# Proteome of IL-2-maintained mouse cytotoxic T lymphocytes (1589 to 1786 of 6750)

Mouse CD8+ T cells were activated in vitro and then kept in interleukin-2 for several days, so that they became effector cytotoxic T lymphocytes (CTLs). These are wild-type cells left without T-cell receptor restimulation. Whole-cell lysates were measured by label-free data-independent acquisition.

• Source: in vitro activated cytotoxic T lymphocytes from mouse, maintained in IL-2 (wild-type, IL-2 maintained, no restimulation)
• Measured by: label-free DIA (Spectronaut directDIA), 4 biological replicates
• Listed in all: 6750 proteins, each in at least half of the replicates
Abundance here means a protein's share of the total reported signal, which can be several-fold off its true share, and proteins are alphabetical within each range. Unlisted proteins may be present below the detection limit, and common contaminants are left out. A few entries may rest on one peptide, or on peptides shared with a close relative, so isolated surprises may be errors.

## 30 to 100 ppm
AP2-associated protein kinase 1 (Aak1) [Q3UHJ0]; Cytoplasmic aconitate hydratase (Aco1) [P28271]; Activity-dependent neuroprotector homeobox protein (Adnp) [Q9Z103]; Glycogen debranching enzyme (Agl) [F8VPN4]; RAC-alpha serine/threonine-protein kinase (Akt1) [P31750]; Delta-aminolevulinic acid dehydratase (Alad) [P10518]; Ankyrin repeat and KH domain containing 1 (Ankhd1) [E9PUR0]; AP-3 complex subunit delta-1 (Ap3d1) [O54774]; DCC-interacting protein 13-alpha (Appl1) [Q8K3H0]; ADP-ribosylation factor GTPase-activating protein 2 (Arfgap2) [Q99K28]; Rho GTPase activating protein 4 (Arhgap4) [Q80Z68]; Actin-related protein 2/3 complex subunit 5-like protein (Arpc5l) [Q9D898]; Argininosuccinate lyase (Asl) [Q91YI0]; Endoplasmic reticulum transmembrane helix translocase (Atp13a1) [Q9EPE9]; ATP synthase peripheral stalk subunit F6, mitochondrial (Atp5pf) [P97450]; V-type proton ATPase subunit E 1 (Atp6v1e1) [P50518].
Transcriptional regulator ATRX (Atrx) [Q61687]; Branched-chain-amino-acid aminotransferase, mitochondrial (Bcat2) [O35855]; BMS1 homolog, ribosome assembly protein (Yeast) (Bms1) [Q6PGF5]; Ribosome biogenesis protein BRX1 homolog (Brix1) [Q9DCA5]; Calcium/calmodulin-dependent protein kinase type IV (Camk4) [P08414]; Carbonyl reductase [NADPH] 1 (Cbr1) [P48758]; T-cell surface glycoprotein CD3 gamma chain (Cd3g) [P11942]; Ubiquitin-conjugating enzyme E2 R1 (Cdc34) [Q8CFI2]; Centrosomal protein of 63 kDa (Cep63) [Q3UPP8]; Clathrin interactor 1 (Clint1) [Q99KN9]; Methylosome subunit pICln (Clns1a) [Q61189]; 2',3'-cyclic-nucleotide 3'-phosphodiesterase (Cnp) [P16330]; COP9 signalosome complex subunit 6 (Cops6) [O88545]; Coatomer subunit zeta-1 (Copz1) [P61924]; Crystallin beta-gamma domain containing 1 (Crybg1) [A0A0G2JG52]; Casein kinase I isoform alpha (Csnk1a1) [Q8BK63].
Cystatin-B (Cstb) [Q62426]; Cleavage stimulation factor subunit 3 (Cstf3) [Q99LI7]; CTP synthase 2 (Ctps2) [P70303]; Cathepsin Z (Ctsz) [Q9WUU7]; Pre-mRNA-splicing factor ATP-dependent RNA helicase DHX16 (Dhx16) [G3X8X0]; ATP-dependent RNA helicase DHX30 (Dhx30) [Q99PU8]; DEAH (Asp-Glu-Ala-His) box polypeptide 37 (Dhx37) [Q6NZL1]; Pre-mRNA-splicing factor ATP-dependent RNA helicase PRP16 (Dhx38) [Q80X98]; Dimethyladenosine transferase (Dimt1) [Q9D0D4]; DnaJ homolog subfamily B member 1 (Dnajb1) [Q9QYJ3]; Deoxynucleotidyltransferase terminal-interacting protein 2 (Dnttip2) [Q8R2M2]; Docking protein 2 (Dok2) [O70469]; Zinc finger protein ubi-d4 (Dpf2) [Q61103]; Desmoplakin (Dsp) [E9Q557]; 3-beta-hydroxysteroid-Delta(8),Delta(7)-isomerase (Ebp) [P70245]; Early endosome antigen 1 (Eea1) [Q8BL66].
Interferon-induced, double-stranded RNA-activated protein kinase (Eif2ak2) [Q03963]; Translation initiation factor eIF2B subunit gamma (Eif2b3) [B1AUN2]; Elongator complex protein 3 (Elp3) [Q9CZX0]; Embigin (Emb) [P21995]; Emerin (Emd) [O08579]; Echinoderm microtubule-associated protein-like 4 (Eml4) [Q3UMY5]; Extended synaptotagmin-2 (Esyt2) [Q3TZZ7]; Exosome complex component RRP4 (Exosc2) [Q8VBV3]; FK506-binding protein 15 (Fkbp15) [Q6P9Q6]; Friend leukemia integration 1 transcription factor (Fli1) [P26323]; Forkhead box protein K1 (Foxk1) [P42128]; FYN-binding protein 1 (Fyb1) [O35601]; Guanylate-binding protein 6 (Gbp6) [A0A0G2JDV3]; GDP-L-fucose synthase (Gfus) [P23591]; GTPase IMAP family member 9 (Gimap9) [G3X987]; Beta-galactosidase (Glb1) [P23780].
GDP-mannose 4,6 dehydratase (Gmds) [Q8K0C9]; Mannose-1-phosphate guanylyltransferase catalytic subunit beta (Gmppb) [Q8BTZ7]; Guanine nucleotide-binding protein subunit alpha-13 (Gna13) [P27601]; Guanine nucleotide-binding protein G(i) subunit alpha-3 (Gnai3) [Q9DC51]; Bifunctional UDP-N-acetylglucosamine 2-epimerase/N-acetylmannosamine kinase (Gne) [Q91WG8]; Nucleolar GTP-binding protein 2 (Gnl2) [Q99LH1]; Glycerol-3-phosphate dehydrogenase 1-like protein (Gpd1l) [Q3ULJ0]; Glutathione S-transferase P 2 (Gstp2) [P46425]; General transcription factor IIF subunit 2 (Gtf2f2) [Q8R0A0]; Beta-glucuronidase (Gusb) [P12265]; DNA helicase B (Helb) [Q6NVF4]; Beta-hexosaminidase subunit beta (Hexb) [P20060]; Hypermethylated in cancer 2 protein (Hic2) [Q9JLZ6]; High mobility group protein B3 (Hmgb3) [O54879]; Histone PARylation factor 1 (Hpf1) [Q8CFE2]; Protein Red (Ik) [Q9Z1M8].
Inverted formin-2 (Inf2) [Q0GNC1]; Type II inositol 3,4-bisphosphate 4-phosphatase (Inpp4b) [Q6P1Y8]; Interferon regulatory factor 2-binding protein 2 (Irf2bp2) [E9Q1P8]; Interferon-stimulated gene 20 kDa protein (Isg20) [Q9JL16]; Isochorismatase domain-containing protein 1 (Isoc1) [Q91V64]; Integrin beta-7 (Itgb7) [P26011]; Inosine triphosphate pyrophosphatase (Itpa) [Q9D892]; Intersectin-2 (Itsn2) [Q9Z0R6]; Transcription factor JunD (Jund) [P15066]; Kinesin-like protein KIF2C (Kif2c) [Q922S8]; Kinectin (Ktn1) [Q61595]; Leupaxin (Lpxn) [Q99N69]; Leucine-rich repeat and calponin homology domain-containing protein 4 (Lrch4) [Q921G6]; Mitogen-activated protein kinase kinase kinase kinase 1 (Map4k1) [P70218]; MAP kinase-activated protein kinase 2 (Mapkapk2) [P49138]; Methionine adenosyltransferase 2 subunit beta (Mat2b) [Q99LB6].
Methyl-CpG-binding domain protein 2 (Mbd2) [Q9Z2E1]; Mediator of RNA polymerase II transcription subunit 17 (Med17) [Q8VCD5]; MOB kinase activator 1A (Mob1a) [Q921Y0]; Large ribosomal subunit protein bL12m (Mrpl12) [Q9DB15]; Metastasis-associated protein MTA1 (Mta1) [Q8K4B0]; Unconventional myosin-IXb (Myo9b) [Q9QY06]; N-alpha-acetyltransferase 10 (Naa10) [Q9QY36]; NEDD8-activating enzyme E1 regulatory subunit (Nae1) [Q8VBW6]; BOS complex subunit NCLN (Ncln) [Q8VCM8]; Nicastrin (Ncstn) [P57716]; NADH dehydrogenase [ubiquinone] 1 alpha subcomplex subunit 9, mitochondrial (Ndufa9) [Q9DC69]; NADH dehydrogenase [ubiquinone] flavoprotein 1, mitochondrial (Ndufv1) [Q91YT0]; H/ACA ribonucleoprotein complex subunit 2 (Nhp2) [Q9CRB2]; MKI67 FHA domain-interacting nucleolar phosphoprotein (Nifk) [Q91VE6]; NK-tumor recognition protein (Nktr) [P30415]; Nucleolar protein 11 (Nol11) [Q8BJW5].
Nuclear protein localization protein 4 homolog (Nploc4) [P60670]; Nuclear transport factor 2 (Nutf2) [P61971]; Protein kinase C and casein kinase substrate in neurons protein 2 (Pacsin2) [Q9WVE8]; Platelet-activating factor acetylhydrolase IB subunit alpha2 (Pafah1b2) [Q61206]; p21-activated protein kinase-interacting protein 1 (Pak1ip1) [Q9DCE5]; Poly(A) polymerase alpha (Papola) [Q61183]; Protein mono-ADP-ribosyltransferase PARP14 (Parp14) [Q2EMV9]; Programmed cell death protein 4 (Pdcd4) [Q61823]; Phosducin-like protein 3 (Pdcl3) [Q8BVF2]; 2',5'-phosphodiesterase 12 (Pde12) [Q3TIU4]; Prefoldin subunit 1 (Pfdn1) [Q9CWM4]; Prefoldin subunit 5 (Pfdn5) [Q9WU28]; Phosphatidylinositol-binding clathrin assembly protein (Picalm) [Q7M6Y3]; GPI-anchor transamidase component PIGS (Pigs) [Q6PD26]; Phosphoinositide 3-kinase adapter protein 1 (Pik3ap1) [Q9EQ32]; Pleckstrin homology domain-containing family O member 2 (Plekho2) [Q8K124].
Protein PML (Pml) [Q60953]; Mitochondrial-processing peptidase subunit alpha (Pmpca) [Q9DC61]; Bifunctional polynucleotide phosphatase/kinase (Pnkp) [Q9JLV6]; Peptidyl-prolyl cis-trans isomerase G (Ppig) [A2AR02]; Protein phosphatase 1A (Ppm1a) [P49443]; Serine/threonine-protein phosphatase PP1-beta catalytic subunit (Ppp1cb) [P62141]; Serine/threonine-protein phosphatase 6 catalytic subunit (Ppp6c) [Q9CQR6]; Protein PRRC2A (Prrc2a) [Q7TSC1]; Proteasome activator complex subunit 4 (Psme4) [Q5SSW2]; Tyrosine-protein phosphatase non-receptor type 2 (Ptpn2) [Q06180]; Tyrosine-protein phosphatase non-receptor type 23 (Ptpn23) [Q6PB44]; Transcriptional regulator protein Pur-beta (Purb) [O35295]; Periodic tryptophan protein 2 homolog (Pwp2) [Q8BU03]; Glycogen phosphorylase, muscle form (Pygm) [Q9WUB3]; Uncharacterized protein C11orf98 homolog (Q9D937); UV excision repair protein RAD23 homolog A (Rad23a) [P54726].
mRNA export factor (Rae1) [Q8C570]; RNA-binding protein 12 (Rbm12) [Q8R4X3]; RNA 3'-terminal phosphate cyclase-like protein (Rcl1) [Q9JJT0]; Chaperone Ric-8A (Ric8a) [Q3TIR3]; Receptor-interacting serine/threonine-protein kinase 1 (Ripk1) [Q60855]; Rho-associated protein kinase 1 (Rock1) [P70335]; Ribosomal protein eL22-like 1 (Rpl22l1) [Q9D7S7]; Ras-related protein R-Ras (Rras) [P10833]; Scaffold attachment factor B1 (Safb) [D3YXK2]; Histone deacetylase complex subunit SAP18 (Sap18) [O55128]; Ribosome maturation protein SBDS (Sbds) [P70122]; Stromal cell-derived factor 2-like protein 1 (Sdf2l1) [Q9ESP1]; SEC23-interacting protein (Sec23ip) [Q6NZC7]; Protein transport protein Sec61 subunit gamma (Sec61g) [P60060]; Splicing factor 3A subunit 2 (Sf3a2) [Q62203]; Superkiller complex protein 8 (Skic8) [Q9ERF3].
Electrogenic aspartate/glutamate antiporter SLC25A13, mitochondrial (Slc25a13) [Q9QXX4]; High affinity cationic amino acid transporter 1 (Slc7a1) [Q09143]; SAFB-like transcription modulator (Sltm) [Q8CH25]; Stromal membrane-associated protein 2 (Smap2) [Q7TN29]; SWI/SNF complex subunit SMARCC2 (Smarcc2) [Q6PDG5]; Nuclear autoantigen Sp-100 (Sp100) [O35892]; Signal peptidase complex subunit 3 (Spcs3) [Q6ZWQ7]; Signal transducer and activator of transcription 4 (Stat4) [P42228]; Signal transducer and transcription activator 6 (Stat6) [P52633]; Serine/threonine-protein kinase 3 (Stk3) [Q9JI10]; Serine/threonine-protein kinase 4 (Stk4) [Q9JI11]; Striatin (Strn) [O55106]; Tubulin-specific chaperone E (Tbce) [Q8CIV8]; FAST kinase domain-containing protein 4 (Tbrg4) [Q91YM4]; tRNA (guanine(6)-N(2))-methyltransferase THUMP3 (Thumpd3) [P97770]; Mitochondrial import inner membrane translocase subunit TIM44 (Timm44) [O35857].
Transmembrane 9 superfamily member 2 (Tm9sf2) [P58021]; Transmembrane 9 superfamily member 4 (Tm9sf4) [Q8BH24]; Transmembrane protein 33 (Tmem33) [Q9CR67]; Tumor protein D54 (Tpd52l2) [Q9CYZ2]; Multifunctional methyltransferase subunit TRM112-like protein (Trmt112) [Q9DCG9]; tRNA (uracil-5-)-methyltransferase homolog A (Trmt2a) [Q8BNV1]; CCA tRNA nucleotidyltransferase 1, mitochondrial (Trnt1) [Q8K1J6]; Translin-associated protein X (Tsnax) [Q9QZE7]; Thioredoxin domain-containing protein 5 (Txndc5) [Q91W90]; NEDD8-activating enzyme E1 catalytic subunit (Uba3) [Q8C878]; Ubiquitin-fold modifier 1 (Ufm1) [P61961]; Ubiquitin carboxyl-terminal hydrolase 24 (Usp24) [B1AY13]; U3 small nucleolar RNA-associated protein 6 homolog (Utp6) [Q8VCY6]; Prefoldin subunit 3 (Vbp1) [P61759]; Vacuolar protein-sorting-associated protein 25 (Vps25) [Q9CQ80]; Vacuolar protein-sorting-associated protein 36 (Vps36) [Q91XD6].
Vacuolar protein sorting-associated protein 52 homolog (Vps52) [Q8C754]; Actin-binding protein WASF2 (Wasf2) [Q8BH43]; WD repeat and HMG-box DNA-binding protein 1 (Wdhd1) [P59328]; WD repeat-containing protein 46 (Wdr46) [Q9Z0H1]; Pre-mRNA-splicing factor SYF1 (Xab2) [Q9DCD2]; Zinc-regulated GTPase metalloprotein activator 1 (Zng1) [Q8VEH6].